Title: Ras-related protein Rab-3C (RAB3C), Homo sapiens

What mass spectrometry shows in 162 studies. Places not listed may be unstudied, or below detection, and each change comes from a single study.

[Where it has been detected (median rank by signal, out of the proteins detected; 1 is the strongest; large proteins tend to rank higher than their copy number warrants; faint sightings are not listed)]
pheochromocytoma cells [no. 94 of 3600 (1 study)]
temporal lobe [no. 140 of 3800 (1 study)]
occipital cortex [no. 150 of 3800 (1 study)]
parietal cortex [no. 160 of 3700 (1 study)]
iPSC-derived dopaminergic neurons [no. 340 of 8800 (1 study)]
white matter [no. 240 of 4000 (2 studies, 220 to 260)]
ovary [no. 180 of 2300 (1 study)]
urinary bladder [no. 180 of 1600 (1 study)]
iPSC-derived cortical neurons [no. 320 of 4600 (1 study)]
placenta [no. 250 of 2500 (1 study)]
medulla oblongata [no. 280 of 2900 (1 study)]
endometrium [no. 350 of 4000 (1 study)]
iPSC-derived midbrain dopaminergic neurons [no. 510 of 6800 (2 studies, 220 to 800)]
premotor cortex [no. 420 of 3700 (1 study)]
appendix [no. 330 of 2000 (1 study)]
adrenal gland [no. 460 of 3600 (1 study)]
temporal cortex [no. 550 of 4800 (2 studies, 440 to 650)]
frontal cortex [no. 580 of 3500 (6 studies, 120 to 1200)]
meninges [no. 530 of 2400 (1 study)]
dentate gyrus [no. 850 of 4900 (1 study)]
midbrain organoids [no. 810 of 4400 (2 studies, 450 to 1200)]
prefrontal cortex [no. 500 of 1600 (3 studies, 300 to 990)]
cerebral cortex [no. 920 of 5500 (5 studies, 750 to 1500)]
pluripotent stem cell-derived neurons [no. 790 of 4100 (1 study)]
seminal vesicle [no. 540 of 1800 (1 study)]
tonsil [no. 600 of 2200 (1 study)]
trophectoderm-like cells [no. 1300 of 8600 (1 study)]
anus [no. 700 of 2600 (1 study)]
middle temporal gyrus [no. 800 of 3200 (1 study)]
dorsolateral prefrontal cortex [no. 750 of 2800 (1 study)]
hippocampus [no. 980 of 4100 (4 studies, 440 to 1600)]
seminal plasma [no. 440 of 780 (1 study)]
sensorimotor cortex [no. 920 of 3200 (1 study)]
Merkel cell carcinoma xenograft tumor (Homo sapiens with Mus musculus) [no. 1700 of 11000 (1 study)]
motor cortex [no. 920 of 3000 (1 study)]
prostate [no. 1100 of 4700 (2 studies, 630 to 1700)]
entorhinal cortex [no. 1300 of 4800 (1 study)]
craniopharyngioma [no. 1300 of 5300 (1 study)]
brainstem [no. 1200 of 4000 (1 study)]
brain [no. 1300 of 4700 (5 studies, 180 to 2000)]
paraganglioma [no. 1100 of 3500 (1 study)]
olfactory bulb [no. 1100 of 3000 (2 studies, 960 to 1300)]
SK-N-BE(2)-C cells [no. 1400 of 4700 (1 study)]
amygdala [no. 850 of 1700 (1 study)]
BE(2)-C cells [no. 1500 of 5400 (2 studies, 1100 to 2000)]
iPSC-derived neuronal cells [no. 1800 of 7600 (1 study)]
skeletal muscle organoids [no. 640 of 920 (1 study)]
saliva [no. 690 of 1000 (1 study)]
iPSC-derived neurons [no. 1800 of 6600 (3 studies, 860 to 2700)]
cortical neurons [no. 1000 of 2200 (1 study)]
thyroid [no. 1100 of 2200 (1 study)]
temporal artery [no. 1500 of 4200 (1 study)]
Purkinje cells [no. 1400 of 3400 (1 study)]
pancreatic islets [no. 1700 of 5200 (2 studies, 1300 to 2100)]
substantia nigra [no. 1400 of 3200 (4 studies, 680 to 2600)]
MCF7-TR cells [no. 1400 of 3100 (1 study)]
cerebellum [no. 1500 of 3700 (5 studies, 160 to 2200)]
platelets [no. 1500 of 3500 (5 studies, 720 to 2200)]
CA1 region of hippocampus [no. 1900 of 5300 (1 study)]
cortical organoids [no. 1800 of 4900 (4 studies, 1000 to 2900)]
NB1 cells [no. 2600 of 8300 (2 studies, 2100 to 3100)]
perirhinal cortex [no. 2000 of 4900 (1 study)]
blood platelets [no. 1500 of 2600 (4 studies, 650 to 1900)]
induced neurons [no. 2300 of 5900 (5 studies, 310 to 3000)]
iPSC-derived neural cells [no. 2800 of 8300 (1 study)]
fibroblasts [no. 2500 of 6800 (1 study)]
SH-SY5Y cells [no. 2700 of 7500 (8 studies, middle half 2400 to 4000)]
thoracic aorta [no. 2600 of 6800 (1 study)]
lung tumor [no. 2200 of 5000 (2 studies, 2100 to 2400)]
fibroblasts (Homo sapiens with Human betaherpesvirus 5) [no. 2600 of 6900 (1 study)]
heart left ventricle [no. 1600 of 2500 (1 study)]
BT-474 cells [no. 2500 of 5600 (1 study)]
pancreatic neuroendocrine neoplasm [no. 2900 of 7000 (1 study)]
cerebral organoids [no. 2800 of 6500 (6 studies, 1500 to 4000)]
breast tumor [no. 2600 of 4600 (1 study)]
brain organoids (Homo sapiens with Oropouche virus) [no. 2800 of 5200 (1 study)]
pancreatic tumor [no. 3400 of 7600 (1 study)]
KCNR cells [no. 3700 of 8700 (1 study)]
NBL-S cells [no. 2600 of 3900 (1 study)]
HFFF-TERT fibroblasts (Homo sapiens with human cytomegalovirus) [no. 3200 of 5800 (1 study)]
Mast97 cells [no. 3900 of 8700 (1 study)]
SK-N-BE(2) cells (Homo sapiens with Human alphaherpesvirus 3) [no. 3300 of 5600 (1 study)]
neural stem cells [no. 4000 of 8400 (2 studies, 2700 to 5400)]
MAST109 cells [no. 4100 of 8700 (1 study)]
peripheral blood mononuclear cells [no. 3600 of 6600 (1 study)]
telencephalic organoids [no. 3400 of 5900 (1 study)]
occipital artery [no. 2900 of 4200 (1 study)]
TT cells [no. 4100 of 8100 (1 study)]
fibroblasts (Homo sapiens with human cytomegalovirus) [no. 3800 of 6600 (1 study)]
SK-BR-3 cells [no. 3500 of 5600 (1 study)]
hippocampal graft (Homo sapiens with Mus musculus) [no. 4200 of 7600 (1 study)]
MDA-MB-468 cells [no. 3700 of 5600 (1 study)]
induced pluripotent stem cells [no. 4400 of 7900 (5 studies, 2000 to 4800)]
HFFF-TERT fibroblasts (Homo sapiens with Human betaherpesvirus 5) [no. 4500 of 7800 (1 study)]
SK-N-BE(2) cells [no. 4300 of 6600 (2 studies, 3300 to 5200)]
HEK293T cells [no. 4800 of 8200 (2 studies, 2700 to 6800)]
Huh7 cells [no. 4900 of 8600 (2 studies, 3600 to 6300)]
renal proximal tubular epithelial cells (Homo sapiens with BK polyomavirus) [no. 4700 of 7500 (1 study)]
iPSC-derived cardiomyocytes [no. 5800 of 11000 (1 study)]
blood outgrowth endothelial cells [no. 5000 of 8300 (1 study)]
medulloblastoma [no. 4700 of 7200 (1 study)]
renal proximal tubular epithelial cells [no. 4900 of 7500 (1 study)]
foreskin fibroblasts [no. 5400 of 9000 (1 study)]
glioblastoma [no. 5200 of 8300 (2 studies, 4500 to 5900)]
U937 cells [no. 5000 of 7300 (1 study)]
urothelial cells [no. 5100 of 7500 (1 study)]
PSN1 cells [no. 5700 of 8900 (1 study)]
embryoid bodies [no. 6400 of 9500 (1 study)]

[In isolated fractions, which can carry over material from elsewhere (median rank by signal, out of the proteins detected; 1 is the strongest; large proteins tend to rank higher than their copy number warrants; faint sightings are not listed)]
MRC-5 cells, membranes [no. 120 of 870 (1 study)]
frontal cortex, extracellular matrix [no. 140 of 900 (1 study)]
middle frontal gyrus, membranes [no. 230 of 1700 (1 study)]
subventricular zone, extracellular matrix [no. 180 of 700 (1 study)]
white matter, extracellular vesicles [no. 420 of 3500 (1 study)]
HEK293T cells, REEP5-positive ER membrane vesicles [no. 470 of 3700 (1 study)]
brain, extracellular vesicles [no. 400 of 2400 (2 studies, 120 to 680)]
H69AR cells, membranes [no. 230 of 830 (1 study)]
frontal cortex, sarkosyl-insoluble fraction [no. 380 of 2100 (1 study)]
NBL-S cells, plasma membrane [no. 580 of 4800 (1 study)]
HEK293T cells, SEC61b-positive ER membrane vesicles [no. 410 of 1700 (1 study)]
neuroblastoma xenograft, plasma membrane [no. 650 of 4300 (1 study)]
NB-EBC1 cells, plasma membrane [no. 740 of 5000 (1 study)]
iPSC-derived motor neurons, synaptosomes [no. 680 of 3300 (1 study)]
brain, sarkosyl-insoluble fraction [no. 640 of 2500 (1 study)]
SK-N-BE(2)-C cells, plasma membrane [no. 1100 of 4900 (1 study)]
Kelly cells, plasma membrane [no. 980 of 3400 (1 study)]
angular gyrus, Sarkosyl-soluble fraction [no. 1100 of 4000 (1 study)]
IMR-5 cells, plasma membrane [no. 1200 of 4500 (1 study)]
angular gyrus, sarkosyl-insoluble fraction [no. 1800 of 7500 (1 study)]
NGP cells, plasma membrane [no. 1600 of 5500 (1 study)]
HEK293T cells, microsomes [no. 1700 of 6400 (1 study)]
cerebral cortex, synaptoneurosomes [no. 1600 of 5400 (1 study)]
cerebral cortex, microvessels [no. 1800 of 6100 (1 study)]

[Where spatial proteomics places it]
endoplasmic reticulum (UniProt gives cell membrane) [iNeurons]

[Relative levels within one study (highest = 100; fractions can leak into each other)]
thyroid cancer cells 100, biliary tract cancer cell lines 76, prostate cancer cell lines 60, liver cancer cell lines 47, down to haematopoietic and lymphoid cancer cell lines 20
cortical neurons 100
fractions of HEK293T cells: REEP5-positive ER membrane vesicles 100, microsomes 24, whole 9
fractions of HEK293T cells: SEC61b-positive ER membrane vesicles 100, microsomes 46, whole 25

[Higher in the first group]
human stem cell-derived lung alveolar type II epithelial cells; nsp15 H235A EndoU mutant vs wild-type SARS-CoV-2 (72 h): quantified only in H235A 72h (n=3)
human cerebral organoids derived from stem cells; day 43 vs day 0 of differentiation: 1.8× (n=4)
human cerebral organoids derived from stem cells; day 70 vs day 0 of differentiation: 2.9× (n=4)
human cerebral organoids derived from stem cells; day 120 vs day 0 of differentiation: 2.5× (n=4)
human neural stem cells differentiated in culture for 14 days vs human neural stem cells in culture; 14 days of differentiation (PBS) vs undifferentiated: 9.1× (n=3)
human HL-60 clone 15 cells; sodium butyrate (0.5 mM, 5 days) vs undifferentiated: 1.6× (n=4)
human IMR-32 neuroblastoma cells stably transduced with shRNA lentivirus; PHLDA1 silencing vs control shRNA: 1.9× (n=5)
human hiPSC-derived Ngn2-induced neurons vs human hiPSCs; Ngn2-induced neurons (18 days) vs hiPSCs: 9.9× (n=2)
H9 human embryonic stem cells differentiating into induced neurons by NGN2 induction; day 2 vs day 0 of neuronal differentiation: 1.3× (n=2)
H9 human embryonic stem cells differentiating into induced neurons by NGN2 induction; day 10 vs day 0 of neuronal differentiation: 1.4× (n=2)
H9 human embryonic stem cells differentiating into induced neurons by NGN2 induction; day 12 vs day 0 of neuronal differentiation: 1.5× (n=2)
human iPSC-derived NGN2-induced glial-free excitatory neurons (igNeurons) differentiated from iPSCs; 9 days of differentiation vs undifferentiated iPSCs: 12× (n=3)
human iPSC-derived NGN2-induced glial-free excitatory neurons (igNeurons) differentiated from iPSCs; day 15 vs day 9 of differentiation: 1.8× (n=3)
human iPSC-derived NGN2-induced glial-free excitatory neurons (igNeurons) differentiated from iPSCs; day 40 neurons vs undifferentiated iPSCs: 50× (n=3)
human H9 embryonic stem cell-derived induced neurons at day 20 of differentiation; ATG12 knockout vs wild type: 1.4× (n=4)
human iPSC-derived cells carrying doxycycline-inducible NGN2, cultured feeder-free; day 7 of neuronal induction vs undifferentiated iPSCs: 8.9× (n=3)
human iPSC-derived cells carrying doxycycline-inducible NGN2, cultured feeder-free; day 14 of neuronal induction vs undifferentiated iPSCs: 14× (n=3)
human KOLF2.1J iPSCs differentiated into neurons in culture; day 7 of neuronal differentiation vs undifferentiated iPSCs: 2.3× (n=5)
human KOLF2.1J iPSCs differentiated into neurons in culture; day 10 of neuronal differentiation vs undifferentiated iPSCs: 3.2× (n=5)
human KOLF2.1J iPSCs differentiated into neurons in culture; day 14 of neuronal differentiation vs undifferentiated iPSCs: 7.5× (n=5)
human KOLF2.1J iPSCs differentiated into neurons in culture; day 21 of neuronal differentiation vs undifferentiated iPSCs: 12× (n=5)
human KOLF2.1J iPSCs differentiated into neurons in culture; day 28 of neuronal differentiation vs undifferentiated iPSCs: 14× (n=5)
human Ff-I01 iPSCs differentiated into hepatocyte-like cells in 2D culture; day 21 of differentiation vs day 0 iPSCs: 1.5× (n=3)
human K029A melanoma cells; pitavastatin plus GGPP vs pitavastatin alone, in BRAF-inhibitor resistant cells: 1.3× (n=3)
human MDA-MB-231 triple-negative breast cancer cells; cisplatin-resistant vs cisplatin-sensitive: 1.7× (n=3)
human OCI-Ly18 diffuse large B cell lymphoma cells; EZH2 inhibitor vs DMSO: 1.6× (n=4)
human OCI-Ly18 diffuse large B cell lymphoma cells; DOT1L inhibitor plus EZH2 inhibitor vs DMSO: 1.8× (n=4)
human PaTu-8902 pancreatic cancer cells; 500 nM brequinar (7 days) vs DMSO: 1.4× (n=3)
human SH-SY5Y neuroblastoma cells; differentiated vs undifferentiated, wild type: 2.8× (n=3)
human SH-SY5Y neuroblastoma cells; retinoic acid in 10% FBS for 6 days vs undifferentiated: 1.8× (n=3)
human SH-SY5Y neuroblastoma cells; retinoic acid then retinoic acid plus TPA in 10% FBS for 6 days vs undifferentiated: 2.8× (n=3)
human SH-SY5Y neuroblastoma cells; retinoic acid then retinoic acid plus TPA in 3% FBS for 6 days vs undifferentiated: 1.8× (n=3)

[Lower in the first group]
brain microvessels isolated from post-mortem human cortex; development group (neonates and infants) vs children and adults: 3× (n=10)
human iPSC-derived endothelial cells vs human induced pluripotent stem cells; iPSC-derived endothelial cells (day 21) vs undifferentiated iPSCs: quantified only in iPSC (n=3)
human induced pluripotent stem cells differentiated into keratinocytes in culture; day 17 of differentiation vs day 0: quantified only in Day 0 (n=5)
human Ff-I01 iPSCs differentiated into hepatocyte-like cells in 2D culture; day 4 of differentiation vs day 0 iPSCs: 2.1× (n=2)
human Ff-I01 iPSCs differentiated into hepatocyte-like cells in 2D culture; day 7 of differentiation vs day 0 iPSCs: 1.7× (n=3)
human Ff-I01 iPSCs differentiated into hepatocyte-like cells in 2D culture; day 9 of differentiation vs day 0 iPSCs: 1.7× (n=3)
human Ff-I01 iPSCs differentiated into hepatocyte-like cells in 2D culture; day 11 of differentiation vs day 0 iPSCs: 2.1× (n=3)
human Ff-I01 iPSCs differentiated into hepatocyte-like cells in 2D culture; day 13 of differentiation vs day 0 iPSCs: 1.6× (n=3)
human K029A melanoma cells; pitavastatin (24 h) vs DMSO, in BRAF-inhibitor resistant cells: 1.4× (n=3)
human K029A melanoma cells; chronic BRAF-inhibitor resistant vs parental, both DMSO-treated: 3.1× (n=3)
retinoic acid-differentiated human SH-SY5Y neuroblastoma cells; BCH-HSP-C01 vs DMSO vehicle, in AP4B1 wild type cells: 1.7× (n=6)
retinoic acid-differentiated human SH-SY5Y neuroblastoma cells; BCH-HSP-C01 vs DMSO vehicle, in AP4B1 knockout cells: 1.6× (n=6)
formalin-fixed paraffin-embedded testis biopsies from men with azoospermia; hypospermatogenesis vs obstructive azoospermia with normal spermatogenesis: 2.2× (n=9)
formalin-fixed paraffin-embedded testis biopsies from men with azoospermia; Sertoli cell only syndrome vs obstructive azoospermia with normal spermatogenesis: 3.9× (n=9)
urothelial bladder cancer tissue from patients; stage T1 grade 2-3 vs stage Ta grade 1 tumours: 5.9× (n=6)
urothelial bladder cancer tissue from patients; stage T2-T3 grade 3 vs stage Ta grade 1 tumours: 8× (n=6)

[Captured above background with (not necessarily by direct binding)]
anti-FLAG pull-downs from human HEK Flp-In T-REx 293 cells; N-terminally FLAG-HA-tagged FAM98A pull-down vs parental cells without construct: 2.8× (n=3)

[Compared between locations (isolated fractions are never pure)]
extracellular vesicles isolated by density gradient from postmortem brain tissue of individuals with Alzheimer's disease; density fraction 7 (mitochondria-enriched EVs) vs fraction 4 (endo-lysosomal-enriched EVs): 1.6× lower (n=8)
cortical brain tissue of healthy adult humans; isolated cerebral vessels vs bulk cortical tissue: 2.6× lower (n=4)
human HEK293T cells expressing cleavable epitope-tagged REEP5; microsomes vs cell lysate: 2.3× higher (n=3)
human HEK293T cells expressing cleavable epitope-tagged SEC61b; microsomes vs cell lysate: 1.8× higher (n=3)
Homo sapiens; islets vs exocrine tissue, non-pregnant: 6.3× higher (n=6)
laser-microdissected formalin-fixed post-mortem human brain tissue; white matter vs cortex in control brain: 12× lower (n=3)